**Homo sapiens Uroporphyrinogen-III synthase (Mgu)**

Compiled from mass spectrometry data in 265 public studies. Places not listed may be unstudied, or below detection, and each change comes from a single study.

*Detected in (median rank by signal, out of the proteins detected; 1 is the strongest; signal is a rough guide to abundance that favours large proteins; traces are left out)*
• reticulocytes | rank 140 of 1200 (1 study)
• bone marrow reticulocytes | rank 420 of 1700 (1 study)
• blood | rank 520 of 2200 (2 studies, 450 to 590)
• motor cortex | rank 690 of 3000 (1 study)
• vertebra | rank 1200 of 5700 (1 study)
• pelvis | rank 1200 of 5400 (1 study)
• red blood cells | rank 470 of 840 (3 studies, 450 to 500)
• inner annulus fibrosus | rank 560 of 970 (1 study)
• vertebra bone marrow | rank 1400 of 5400 (1 study)
• type 1 skeletal muscle fibers | rank 850 of 1900 (1 study)
• A549-ACE2 cells | rank 1400 of 4300 (1 study)
• type 2 skeletal muscle fibers | rank 960 of 1900 (1 study)
• skull | rank 1700 of 5100 (1 study)
• 22Rv1 cells | rank 1900 of 5800 (2 studies, 1500 to 2400)
• A549-ACE2 cells (Homo sapiens with Severe acute respiratory syndrome coronavirus 2) | rank 1800 of 4800 (1 study)
• A549-ACE2 cells (Homo sapiens with Severe acute respiratory syndrome-related coronavirus) | rank 1900 of 4800 (1 study)
• telencephalic organoids | rank 2100 of 5900 (1 study)
• H460 cells | rank 2300 of 6500 (1 study)
• bone marrow plasma cells | rank 2200 of 5900 (1 study)
• pelvis bone marrow | rank 2100 of 5500 (1 study)
• choroid plexus organoids | rank 2300 of 6300 (1 study)
• AML cells | rank 2400 of 6600 (1 study)
• cerebral organoids | rank 2500 of 6900 (2 studies, 1200 to 3800)
• HEL92.1.7 cells | rank 2300 of 5800 (1 study)
• differentiated neural progenitor cells | rank 2400 of 5900 (1 study)
• Kasumi-1 cells | rank 2200 of 5000 (2 studies, 1500 to 3000)
• cancer cell lines | rank 2700 of 7300 (1 study)
• leukemic stem/progenitor cells | rank 2800 of 7800 (1 study)
• mobilized peripheral blood CD34+ cells | rank 2900 of 8300 (1 study)
• medulloblastoma tumor | rank 3000 of 8300 (1 study)
• blastocyst | rank 2600 of 5800 (1 study)
• middle temporal gyrus | rank 2000 of 3200 (1 study)
• mammary xenograft tumor (Homo sapiens with Mus musculus) | rank 3200 of 8100 (1 study)
• hippocampus | rank 2300 of 4100 (2 studies, 2000 to 2500)
• UT-7 cells | rank 2800 of 5900 (1 study)
• neurons | rank 2800 of 5800 (1 study)
• MUTZ-3 cells | rank 2400 of 4200 (1 study)
• MV4-11 cells | rank 3100 of 7000 (4 studies, 1800 to 3300)
• CD34+ hematopoietic stem/progenitor cells | rank 3100 of 7000 (1 study)
• sensorimotor cortex | rank 2100 of 3200 (1 study)
• induced neurons | rank 3200 of 7600 (3 studies, 3000 to 5500)
• SET-2 cells | rank 2900 of 5900 (1 study)
• prefrontal cortex | rank 3500 of 8500 (1 study)
• SK-MEL-28 cells | rank 3900 of 11000 (1 study)
• OCI-AML3 cells | rank 2500 of 4500 (2 studies, 1600 to 3500)
• iPSC-derived neurons | rank 3300 of 7600 (2 studies, 3100 to 3500)
• iPSC-derived dopaminergic neurons | rank 3600 of 8800 (1 study)
• temporal cortex | rank 2500 of 4300 (1 study)
• double-positive cells | rank 3000 of 5800 (1 study)
• iPSC-derived midbrain dopaminergic neurons | rank 3200 of 6800 (2 studies, 2800 to 3600)
• medulloblastoma | rank 3500 of 7700 (2 studies, 3000 to 3900)
• MD55A3 cells | rank 3500 of 7700 (1 study)
• OCI-AML2 cells | rank 2600 of 4400 (1 study)
• RC-K8 cells | rank 3500 of 7800 (1 study)
• iPSC-derived midbrain progenitor cells | rank 3300 of 6700 (1 study)
• RCC4 cells | rank 3200 of 6300 (1 study)
• SK-N-BE(2) cells | rank 3500 of 7600 (1 study)
• skeletal muscle | rank 2700 of 4400 (2 studies)
• mesenchymal stem cells | rank 3400 of 6900 (2 studies, 2900 to 3900)
• skull bone marrow | rank 2700 of 4300 (1 study)
• left atrium | rank 3000 of 5300 (1 study)
• right atrium | rank 3000 of 5200 (2 studies, 2800 to 3100)
• stem cell-derived islets | rank 2900 of 4700 (1 study)
• NCI-H929 cells | rank 3900 of 8500 (1 study)
• endothelial colony forming cells | rank 3800 of 8300 (1 study)
• VL-17A cells | rank 3300 of 6100 (1 study)
• cerebral cortex | rank 3300 of 6100 (2 studies, 3200 to 3400)
• anterior lens capsule | rank 3100 of 5500 (1 study)
• interventricular septum | rank 3100 of 5400 (1 study)
• hTERT RPE-1 cells | rank 3600 of 7100 (3 studies, 1900 to 4300)
• cardiac endothelial cells | rank 3900 of 8400 (1 study)
• Panc-1 cells | rank 3500 of 6600 (5 studies, 3300 to 4100)
• MDA-MB-231 cells | rank 4200 of 9300 (5 studies, 2700 to 5100)
• melanoma cells | rank 3700 of 7400 (1 study)
• SNU-423 cells | rank 3500 of 6600 (1 study)
• LNCaP cells | rank 3500 of 6400 (4 studies, 2800 to 3800)
• skin organoid epidermis | rank 3700 of 7100 (1 study)
• MM.1S cells | rank 3700 of 7000 (3 studies, 3300 to 5100)
• frontal cortex | rank 3300 of 5500 (2 studies, 2100 to 4400)
• left ventricle | rank 3400 of 6100 (2 studies, 3000 to 3900)
• white matter | rank 3700 of 6900 (1 study)
• prostate cancer cells | rank 4300 of 9600 (1 study)
• liver | rank 3700 of 7000 (3 studies, 3300 to 3800)
• A2780 cells | rank 3800 of 7300 (1 study)
• kidney endothelial cells | rank 4100 of 8500 (1 study)
• peripheral blood mononuclear cells | rank 3600 of 6500 (2 studies, 3500 to 3600)
• MRC-5 cells | rank 3400 of 5900 (1 study)
• K562 cells | rank 3600 of 6500 (12 studies, middle half 2900 to 5000)
• dermal fibroblasts | rank 3400 of 5800 (4 studies, 2800 to 4100)
• lung endothelial cells | rank 4200 of 8500 (1 study)
• MRC-5 cells (Homo sapiens with Simian adenovirus Y25 with Severe acute respiratory syndrome coronavirus 2) | rank 3500 of 5900 (1 study)
• Mono-Mac-6 cells | rank 3500 of 6000 (1 study)
• MDA-MB-468 cells | rank 4800 of 11000 (1 study)
• HEL cells | rank 3400 of 5500 (1 study)
• liver endothelial cells | rank 4200 of 8400 (1 study)
• THP-1 cells | rank 3700 of 6600 (2 studies, 3500 to 4000)
• MM6 cells | rank 3500 of 5900 (1 study)
• lymphoma cell lines | rank 4400 of 9100 (1 study)
• HFFF-TERT fibroblasts (Homo sapiens with Human betaherpesvirus 5) | rank 4100 of 7800 (1 study)
• cultured breast cell line | rank 3900 of 6900 (1 study)
• HUVEC | rank 4300 of 8500 (3 studies, 3700 to 4500)
• TEX cells | rank 3800 of 6800 (1 study)
• skin fibroblasts | rank 3500 of 5700 (3 studies, 2200 to 4500)
• keratinocytes | rank 3300 of 4900 (1 study)
• PC-3 cells | rank 4000 of 7200 (4 studies, 3200 to 4400)
• OCI-Ly1 cells | rank 4200 of 7900 (1 study)
• aortic endothelial cells | rank 4400 of 8600 (1 study)
• OVSAHO cells | rank 3400 of 5000 (1 study)
• A549-hACE2 cells (Homo sapiens with Severe acute respiratory syndrome coronavirus 2) | rank 3900 of 6700 (1 study)
• U1 cells (Homo sapiens with Human immunodeficiency virus 1) | rank 3800 of 6400 (1 study)
• brain endothelial cells | rank 4400 of 8500 (1 study)
• NT2-D1 cells | rank 3400 of 5000 (1 study)
• THP-1 macrophages | rank 3800 of 6300 (2 studies)
• neural progenitor cells | rank 3900 of 6500 (2 studies, 3100 to 4700)
• urothelial cells | rank 4200 of 7500 (1 study)
• blood outgrowth endothelial cells | rank 4400 of 8300 (1 study)
• lung | rank 4400 of 8300 (2 studies, 3900 to 4900)
• dentate gyrus | rank 3400 of 4900 (1 study)
• OPM-2 cells | rank 4400 of 8100 (1 study)
• H1299 cells | rank 4200 of 7500 (2 studies, 3800 to 4600)
• lung tumor | rank 3700 of 5700 (2 studies, 3200 to 4100)
• THP-1 macrophages (Homo sapiens with Vaccinia virus) | rank 4100 of 7200 (1 study)
• urothelial cells (Homo sapiens with BK polyomavirus) | rank 4200 of 7500 (1 study)
• A375 cells | rank 4400 of 8100 (3 studies, 4200 to 6000)
• A549 cells (Homo sapiens with Influenza B virus) | rank 3600 of 5300 (1 study)
• MOLT-4 cells | rank 3500 of 5000 (1 study)
• SK-MEL-147 cells | rank 4400 of 8000 (1 study)
• HEK293T cells | rank 4500 of 8100 (7 studies, 2600 to 6300)
• A549-hACE2 cells | rank 4100 of 6700 (1 study)
• A549 cells | rank 4300 of 7500 (9 studies, middle half 4200 to 4800)
• Jurkat cells | rank 4200 of 7200 (8 studies, middle half 3700 to 4500)
• Panc 10.05 cells | rank 3700 of 5500 (1 study)
• U937 cells | rank 4000 of 6400 (3 studies, 2000 to 4100)
• embryoid bodies | rank 4700 of 9000 (1 study)
• renal proximal tubular epithelial cells | rank 4300 of 7500 (1 study)
• ovarian tumor | rank 4500 of 8100 (2 studies, 4400 to 4600)
• renal proximal tubular epithelial cells (Homo sapiens with BK polyomavirus) | rank 4400 of 7500 (1 study)
• cortical organoids | rank 3900 of 6100 (1 study)
• A549 cells (Homo sapiens with Influenza A virus) | rank 4300 of 7300 (2 studies, 3600 to 5000)
• Hep3B2.1-7 cells | rank 4100 of 6600 (1 study)
• embryonic stem cells | rank 4800 of 9000 (3 studies, 4700 to 5000)
• Ewing sarcoma cells | rank 4300 of 7300 (1 study)
• kidney tubular epithelial cells | rank 4900 of 9200 (1 study)
• ARPE-19 cells | rank 4100 of 6600 (2 studies, 3300 to 4900)
• HFFF-TERT fibroblasts (Homo sapiens with human cytomegalovirus) | rank 4300 of 7300 (1 study)
• microglia | rank 4300 of 7200 (1 study)
• HEK293 cells | rank 4300 of 7200 (6 studies, 3900 to 5800)
• OCI-AML5 cells | rank 3900 of 5900 (1 study)
• NB4 cells | rank 4000 of 6000 (1 study)
• LS180 cells | rank 5300 of 11000 (1 study)
• SH-SY5Y cells | rank 4600 of 8000 (8 studies, middle half 3900 to 4700)
• BJ-5ta cells | rank 4100 of 6400 (1 study)
• low-grade serous ovarian carcinoma cell lines | rank 3800 of 5500 (1 study)
• SKM-1 cells | rank 4000 of 6000 (1 study)
• HaCaT cells | rank 4600 of 8100 (2 studies, 4500 to 4800)
• HT-29 cells | rank 5000 of 9400 (2 studies, 4200 to 5900)
• cardiac organoids | rank 4200 of 6600 (1 study)
• KG-1a cells | rank 4100 of 6000 (1 study)
• SIG-M5 cells | rank 4000 of 5800 (1 study)
• ME-1 cells | rank 4000 of 5800 (1 study)
• JJN-3 cells | rank 4900 of 8400 (1 study)
• HaCaT cells (Homo sapiens with Human alphaherpesvirus 1) | rank 4300 of 6600 (1 study)
• iPSC-derived astrocytes (Homo sapiens with JC polyomavirus) | rank 4700 of 7600 (1 study)
• MIA PaCa-2 cells | rank 4200 of 6100 (1 study)
• MCF7 and T47D cells | rank 4700 of 7400 (1 study)
• iPSC-derived cardiomyocytes | rank 5100 of 8800 (2 studies, 3200 to 6900)
• hippocampal graft (Homo sapiens with Mus musculus) | rank 4700 of 7600 (1 study)
• foreskin fibroblasts | rank 5200 of 9000 (1 study)
• kidney tubulointerstitium | rank 4500 of 6800 (1 study)
• HepG2 cells | rank 5000 of 8200 (3 studies, 2300 to 5600)
• MCF-7 cells | rank 4900 of 7800 (3 studies, 4700 to 5200)
• colorectal tumor | rank 5600 of 10000 (1 study)
• PSN1 cells | rank 5300 of 8900 (1 study)
• IMR-90 cells | rank 5200 of 8500 (1 study)
• pancreatic islets | rank 4800 of 6900 (1 study)
• lentoid bodies | rank 5300 of 8700 (1 study)
• LS1034 cells | rank 5100 of 7900 (1 study)
• cholangiocytes | rank 5000 of 7500 (1 study)
• QBI-293 cells | rank 4800 of 7000 (1 study)
• breast | rank 4900 of 7300 (1 study)
• iPSC-derived macrophages | rank 5500 of 9100 (1 study)
• LP-1 cells | rank 5200 of 8100 (1 study)
• iPSC-derived neuronal cells | rank 5100 of 7600 (1 study)
• U2OS cells | rank 5400 of 8700 (2 studies, 4900 to 6000)
• HAP1 cells | rank 5500 of 9000 (2 studies, 4900 to 6200)
• induced pluripotent stem cells | rank 5500 of 8800 (2 studies, 5500 to 5600)
• colon organoids | rank 5200 of 7500 (1 study)
• iPSC-derived retinal pigment epithelium | rank 5200 of 7600 (1 study)
• Huh7 cells | rank 5800 of 9500 (2 studies, 5600 to 6000)
• U-87 MG cells | rank 5100 of 7400 (1 study)
• HEK293 Flp-In cells | rank 5500 of 8400 (1 study)
• NCI-H1975 cells | rank 5400 of 7900 (1 study)
• HCT116 cells | rank 6200 of 9900 (2 studies, 6100 to 6200)
• TT cells | rank 5600 of 8100 (1 study)
• DLD-1 cells | rank 6100 of 9300 (2 studies, 6100 to 6200)
• iPSC-derived neural cells | rank 5800 of 8300 (1 study)
• 1321N1 cells | rank 6900 of 11000 (1 study)
• D283 Med cells | rank 6600 of 9600 (1 study)
• Merkel cell carcinoma xenograft tumor (Homo sapiens with Mus musculus) | rank 7000 of 11000 (1 study)

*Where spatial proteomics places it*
• cytosol | NCI-H1975 cells, HEK293 cells, iNeurons, iPSC-CMs, A549 cells

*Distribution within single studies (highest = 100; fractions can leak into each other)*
• haematopoietic and lymphoid cancer cell lines 100, soft tissue cancer cell lines 52, large intestine cancer cell lines 48, kidney cancer cell lines 48, down to upper aerodigestive tract cancer cell lines 18
• HCC1569 cells 100, HCC1937 cells 87, HCC70 cells 78, MCF7 cells 73, down to BT-549 cells 46
• HCC38 cells 100, MDA-MB-157 cells 97, MCF7 cells 65, HCC1419 cells 63, down to BT-20 cells 34
• HCC1599 cells 100, HCC1937 cells 68, MDA-MB-231 cells 51, MDA-MB-468 cells 42, down to HCC2157 cells 23
• HEL92.1.7 cells 100, UT-7 cells 74, SET-2 cells 72, Kasumi-1 cells 60, down to PL-21 cells 11
• KARPAS-45 cells 100, Kasumi-10 cells 72, COG-LL-394h cells 70, COG-LL-356h cells 59, down to TANOUE cells 28
• SNU-387 cells 100, SNU-182 cells 92, Hep3B cells 50, PH5CH hepatocytes 38, down to HuH-1 cells 7
• K562 cells 100, SK-MEL-147 cells 70, MCF7 cells 46, NCI-H1975 cells 40, down to BLM cells 17
• SNU-387 cells 100, SNU-182 cells 93, Hep3B cells 50, PH5CH-LTm cells 46, down to HuH-1 cells 8
• reticulocytes 100, bone marrow reticulocytes 36, red blood cells 7

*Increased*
• 22Rv1 prostate cancer cells vs benign RWPE-1 cells, both in MEM — human 22Rv1 prostate cancer cells vs human RWPE-1 benign prostate epithelial cells — 2-fold (n=3)
• EBV infection (14 days) vs uninfected — primary B cells isolated from human peripheral blood and cultured — 1.4-fold (n=3)
• EBV infection (28 days) vs uninfected — primary B cells isolated from human peripheral blood and cultured — 1.6-fold (n=3)
• day 70 vs day 0 of differentiation — human cerebral organoids derived from stem cells — 1.5-fold (n=4)
• day 120 vs day 0 of differentiation — human cerebral organoids derived from stem cells — 1.6-fold (n=4)
• cortical organoids (IDMA medium) vs undifferentiated iPSCs — 10-week cortical organoids differentiated from human induced pluripotent stem cells vs human induced pluripotent stem cells (UCLiOO017-A-1 line) — quantified only in IDMA organoid (n=3)
• cortical organoids (BrainPhys medium) vs undifferentiated iPSCs — 10-week cortical organoids differentiated from human induced pluripotent stem cells vs human induced pluripotent stem cells (UCLiOO017-A-1 line) — quantified only in BrainPhys organoid (n=3)
• Torin vs DMSO — cultured human cells (FamC set) — 1.5-fold (n=4)
• 90 days of differentiation vs undifferentiated stem cells — human neocortex-derived neuroepithelial stem cell cultures — 1.5-fold (n=3)
• embryoid body differentiation vs undifferentiated stem cells — embryoid bodies differentiated from human HS980 embryonic stem cells vs human HS980 embryonic stem cells — 1.6-fold (n=3)
• late basophilic stage vs proerythroblast/early basophilic stage — FACS-sorted erythroid cells from in vitro differentiation of human CD34+ hematopoietic stem and progenitor cells — 1.8-fold (n=4)
• polychromatophilic stage vs late basophilic stage — FACS-sorted erythroid cells from in vitro differentiation of human CD34+ hematopoietic stem and progenitor cells — 1.8-fold (n=4)
• gefitinib-resistant HCC827/GR vs parental HCC827 — human HCC827 lung adenocarcinoma cells — 1.7-fold (n=3)
• HNF4A DNA-binding domain deletion vs wild type, at day 9 — hepatic progenitor cells (day 9 of differentiation) derived from human embryonic stem cells — quantified only in Day 9 DBD mutant (n=4)
• PHD2 and GSTP1 double knockout vs control — human HT29 colorectal cancer cells — 1.6-fold (n=3)
• ionizing radiation-induced senescence vs proliferating cells — human hTERT RPE-1 retinal pigment epithelial cells — 1.7-fold (n=4)
• differentiation time point 10 vs time point 1 — human iPSC-derived NGN2-induced glutamatergic neurons — 6.4-fold (n=2)
• day 7 of neuronal induction vs undifferentiated iPSCs — human iPSC-derived cells carrying doxycycline-inducible NGN2, cultured feeder-free — 4.6-fold (n=3)
• day 14 of neuronal induction vs undifferentiated iPSCs — human iPSC-derived cells carrying doxycycline-inducible NGN2, cultured feeder-free — 4.2-fold (n=3)
• day 3 of neuronal differentiation vs undifferentiated iPSCs — human KOLF2.1J iPSCs differentiated into neurons in culture — 1.9-fold (n=5)
• day 10 of neuronal differentiation vs undifferentiated iPSCs — human KOLF2.1J iPSCs differentiated into neurons in culture — 2.5-fold (n=5)
• day 14 of neuronal differentiation vs undifferentiated iPSCs — human KOLF2.1J iPSCs differentiated into neurons in culture — 3.7-fold (n=5)
• day 28 of neuronal differentiation vs undifferentiated iPSCs — human KOLF2.1J iPSCs differentiated into neurons in culture — 2.6-fold (n=5)
• PMA vs untreated, in SNORD91A-inactivated cells — human K562 cells with SNORD91A gene inactivated — 1.9-fold (n=4)
• imatinib-resistant ImR vs parental K562, both drug-free — human K562 chronic myeloid leukemia cells and their imatinib-resistant derivative ImR — 1.6-fold (n=4)
• differentiation day 3 (72 h) vs proliferating myoblasts (day -1) — immortalized human KM155C25 skeletal muscle satellite cells — 1.4-fold (n=3)
• differentiation day 4 (96 h) vs proliferating myoblasts (day -1) — immortalized human KM155C25 skeletal muscle satellite cells — 1.5-fold (n=3)
• LNCaP prostate cancer cells vs benign RWPE-1 cells, both in MEM — human LNCaP prostate cancer cells vs human RWPE-1 benign prostate epithelial cells — 1.6-fold (n=3)
• long-term estrogen-deprived (LTED) vs parental, both serum-starved and unstimulated — human MCF7 breast cancer cells — 1.6-fold (n=3)
• palbociclib (7 days) vs DMSO, in serum-containing medium — human MDA-MB-231 breast cancer cells — 1.6-fold (n=2)
• palbociclib (7 days) vs DMSO, serum-free medium for the last 24 h — human MDA-MB-231 breast cancer cells — 1.7-fold (n=3)
• crenolanib plus HPI-1 combination vs DMSO control — human MOLM-14 acute myeloid leukemia cells — 1.3-fold (n=3)
• DOT1L inhibitor plus EZH2 inhibitor vs DMSO — human OCI-Ly18 diffuse large B cell lymphoma cells — 1.5-fold (n=4)
• RMC-7977 (168 h) vs DMSO — human PANC-1 pancreatic cancer cells — 1.6-fold (n=3)
• day 3 vs day 0 of neuronal induction, 2D culture — human ReNcell neural stem cells differentiated into neurons — 1.6-fold (n=2)
• day 8 vs day 0 of neuronal induction, 2D culture — human ReNcell neural stem cells differentiated into neurons — 1.6-fold (n=2)
• day 18 vs day 0 of neuronal induction, 2D culture — human ReNcell neural stem cells differentiated into neurons — 1.7-fold (n=2)
• 10 µM TBBPS vs DMSO (8 days) — in vitro differentiated human SGBS adipocytes — 1.8-fold (n=4)
• differentiated vs undifferentiated, wild type — human SH-SY5Y neuroblastoma cells — 2-fold (n=3)
• 2% DMSO vs N2B27 medium without DMSO — human naive pluripotent stem cells differentiated in 2D culture toward trophectoderm — 1.9-fold
• reconditioning with whole blood vs decellularized — tissue-engineered human veins — 3.3-fold (n=15)

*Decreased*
• bone marrow (immature) reticulocytes vs circulating reticulocytes — human bone marrow reticulocytes vs human circulating reticulocytes isolated from peripheral blood — 2.9-fold (n=4)
• 1% O2 vs 20% O2 for 7 days — primary human coronary artery endothelial cells cultured for 7 days — quantified only in 20% O2 (n=5)
• cerebral amyloid angiopathy vs non-demented controls (Braak 0-3) — frontal cortex tissue homogenates from human donors — 1.6-fold (n=5)
• TM9SF2 knockdown vs non-targeting shRNA control — human H460 lung cancer cells — 1.8-fold (n=3)
• BRG1 knockout after 8 months vs early time point — human HCT116 colorectal cancer cells — 1.6-fold (n=2)
• KRAS G13D vs wild-type KRAS expression — human HEK293 Flp-In T-REx cells with tetracycline-induced KRAS-APEX2 fusion — 1.8-fold (n=3)
• hypoxia (1% O2, 1 week) vs normoxia (21% O2) — human HEK293 wild-type cells — 1.8-fold (n=3)
• chronic heat stress 39 °C for 1 day vs 37 °C, wild type — human HEK293T cells — 1.9-fold (n=3)
• chronic heat stress 39 °C for 1 day vs 37 °C, Hsp90α knockout — human HEK293T cells — 1.6-fold (n=3)
• NDUFS2 knockout vs wild type — human HEK293T cells — 1.6-fold (n=3)
• miR-34a vs negative control siRNA — human HEK293T cells — 1.3-fold (n=5)
• iPSC 201B7 vs parental dermal fibroblasts — human induced pluripotent stem cells 201B7 vs human dermal fibroblasts HDF1388 in culture — 1.8-fold (n=3)
• day 17 of differentiation vs day 0 — human induced pluripotent stem cells differentiated into keratinocytes in culture — 1.8-fold (n=5)
• day 7 of differentiation vs day 0 iPSCs — human Ff-I01 iPSCs differentiated into hepatocyte-like cells in 2D culture — 2.6-fold (n=3)
• day 9 of differentiation vs day 0 iPSCs — human Ff-I01 iPSCs differentiated into hepatocyte-like cells in 2D culture — 1.9-fold (n=3)
• day 13 of differentiation vs day 0 iPSCs — human Ff-I01 iPSCs differentiated into hepatocyte-like cells in 2D culture — 1.4-fold (n=3)
• day 17 of differentiation vs day 0 iPSCs — human Ff-I01 iPSCs differentiated into hepatocyte-like cells in 2D culture — 2.1-fold (n=2)
• day 21 of differentiation vs day 0 iPSCs — human Ff-I01 iPSCs differentiated into hepatocyte-like cells in 2D culture — 2.3-fold (n=3)
• chronic BRAF-inhibitor resistant vs parental, both DMSO-treated — human K029A melanoma cells — 1.6-fold (n=3)
• large cell neuroendocrine carcinoma vs adenocarcinoma — early-stage non-small cell lung cancer tumours — 1.4-fold (n=10)
• doxycycline-induced expanded PABPN1 (Ala16) vs vehicle — cytosolic fraction of human MB135 myoblasts with inducible PABPN1 Ala16 — 2-fold (n=3)
• M1 polarization (LPS + IFN-gamma) vs M2 polarization (IL-4 + IL-13) — in vitro polarized macrophages derived from blood monocytes of healthy donors — quantified only in M2 macrophages (n=3)
• erythrocytes vs circulating reticulocytes — human erythrocytes isolated from peripheral blood vs human circulating reticulocytes isolated from peripheral blood — 15-fold (n=4)
• acidic pH 6.4 vs pH 7.4, both in hypoxia — human SW1222 colorectal cancer cells — 2.1-fold (n=3)

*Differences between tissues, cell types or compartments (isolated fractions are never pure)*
• nucleus vs cytosol, resting cells — Homo sapiens CD4+ T cells — 3-fold lower (n=3)
• membrane/organelle fraction vs cytosol, resting cells — Homo sapiens CD4+ T cells — 2.9-fold lower (n=3)
• HLE cells vs PH5CH hepatocytes — Homo sapiens — 2.4-fold lower (n=3)
• nucleus vs cytosol — human neural stem cells — 1.8-fold lower (n=4)
• skull vs vertebra — Homo sapiens — 1.6-fold lower (n=15)

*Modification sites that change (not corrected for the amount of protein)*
• S245 phosphorylation (P10746): 10% serum (10 min) vs untreated — human cardiac myocytes (HCM) in culture — 1.7-fold lower (n=4)
• S245 phosphorylation (P10746): 10% serum (10 min) vs untreated — human DLD-1 cells — 2.6-fold lower (n=4)